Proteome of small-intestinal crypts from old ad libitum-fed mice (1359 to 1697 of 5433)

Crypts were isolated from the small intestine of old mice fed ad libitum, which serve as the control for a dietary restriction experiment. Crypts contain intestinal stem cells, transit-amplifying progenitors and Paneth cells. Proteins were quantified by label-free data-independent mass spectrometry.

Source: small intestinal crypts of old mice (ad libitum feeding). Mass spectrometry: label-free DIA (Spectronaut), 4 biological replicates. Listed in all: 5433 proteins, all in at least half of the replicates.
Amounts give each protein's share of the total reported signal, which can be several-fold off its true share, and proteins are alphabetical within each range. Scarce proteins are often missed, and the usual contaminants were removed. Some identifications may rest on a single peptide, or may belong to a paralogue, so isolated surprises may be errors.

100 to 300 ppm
Abce1; Ace; Acot8; Acp1; Afg2a; Agpat1; Aimp1; Ano6; Arglu1; Arhgap1; Atp2b1; Bcat2; Blmh; Btf3; Ca4; Capn1; Clca4a; Cnbp; Cope; Cox20; Cpne3; Csde1; Cstf2; Cyfip1; Cyp3a25; Dap3; Dazap1; Ddi2; Dglucy.
Dkc1; Dnajc3; Dnttip2; Eea1; Eif1; Eif1ax; Eif1b; Ephx1; Ethe1; Faf2; Fam162a; Fdx1; Fkbp8; Gar1; Gcat; Gcc2; Gcdh; Gfpt1; Ggt1; Gipc2; Glg1; Got1; Gss; Gsta4; Heph; Hnf4a; Hnrnpa0; Hras; Irf2bp2.
Jpt1; Jpt2; Kif5b; Klk1; Lamtor5; Llgl2; Lrrc8a; Lsm6; M6pr; Mbnl1; Mbnl2; Mcm4; Mcm7; Mecr; Mios; Mpc2; Mrpl11; Mrpl37; Mrps31; Mtnd4; Mtpn; Myo7a; Myom1; Naprt; Ndrg1; Nmt1; Npepps; Nup210; Ogt.
Ola1; Pc; Pcbd1; Pdap1; Pdcd6ip; Pdia5; Pex26; Pfkl; Pgm2; Phgdh; Picalm; Pisd; Pkp3; Pls3; Pof1b; Ppp1cc; Ppp1r13b; Ppp4r4; Pqbp1; Prap1; Prkcd; Prkg2; Prmt5; Prodh; Prpf40a; Prpf6; Prpsap1; Prpsap2; Psmc6.
Psmd12; Psmd13; Psmd3; Ptges2; Ptprz1; Rab21; Rab35; Rhog; Rmdn3; Rprd1b; Rsl1d1; Rtn4; RTRAF; Sae1; Samm50; Sec23b; Sec31a; Sec63; Selenof; Septin7; Sf3a3; Sfxn3; Sgta; Slc25a20; Slc25a22; Slc5a1; Snrnp40; Snrpf; Soat2.
Srm; Srrt; Stam; Sult2b1; Supv3l1; Timm17b; Tln1; Tm6sf2; Tm9sf4; Tmed5; Tor1aip2; Uba2; Ube2i; Ube2k; Ube2l3; Upf1; Usp10; Vamp2; Vamp8; Vasp; Vps35; Xrn2; Yme1l1; Znf706.

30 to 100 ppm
Aamdc; Abhd14b; Acsf3; Adam10; Add1; Adsl; Ahcyl1; Ahcyl2; Amacr; Anp32e; Arl8b; As3mt.
Asph; Atp2a3; Atp6v1e1; Auh; Bola2; Bzw1; Cad; Cbx5; Cdk2; Chd4; Chp1; Chtop.
Clip2; Clpp; Cmbl; Crat; Ctsh; Dbnl; Dcps; Ddx46; Defa9; Derl1; Des; Dhrs11.
Diaph1; Dnaja3; Dnajb6; Dnm1; Dnm1l; Dpysl2; Drg1; Edf1; Emd; Eml4; Erlin1; FAM120A.
Fip1l1; Fkbp3; G3bp2; Gcsh; Ghitm; Glyr1; Gmppa; Gng5; Golt1b; Gphn; Gsdmd; Gstz1.
Gtf2i; Guca2b; Guk1; H2-Eb1; H3-5/H3-3a; Hmgb3; Hmgn1; Hsd17b8; Ifi35; Ilf3; Ilvbl; Impdh1.
Isca2; Iscu; Kdsr; Kgd4; Kiaa0319l; Lamtor1; Lcp1; Lpp; Lrrc41; Marf1; Mat2b; Mcm5.
Mettl2; Mical1; Micu2; Mix23; Mrpl16; Mrpl27; Mrpl39; Mrpl40; Mrpl41; Mrps10; Mrps17; Mrps18a.
Mrps30; Mrps34; Mrps6; Mrto4; Nap1l1; Ndufa11; Ndufaf2; Ndufb6; Nln; Nme3; Nmes1; Nudcd2.
Nudt5; Nutf2; Pacsin2; Pafah1b1; Pak1; Pak2; Pam16; Parp1; Pdxk; Pfas; Pgam5; Pld1.
Polr2c; Polr2e; Ppp1r7; Ppp5c; Psmb9; Psmd2; Psmd6; Pura; Pycr2; Splicing factor C9orf78 homolog (Q3TQI7); Rab5c; Ranbp2.
Rap1b; Rbm25; Rp2; S100g; Sdf2l1; Sf3b4; Sf3b6; Sh3bgrl; Slc43a2; Sltm; Smc5; Snap23.
Spint1; Spryd4; Sptlc1; Src; Srp14; Srp54; Srrm1; Stat1; Strap; Sumo1; Svil; Tamm41.
Tax1bp3; Tial1; Tjp2; Tmed2; Tmem214; Tra2a; Trps1; Uchl3; Ush1c; Vamp3; Vcl; Yars2.
Ybx3; Znrd2.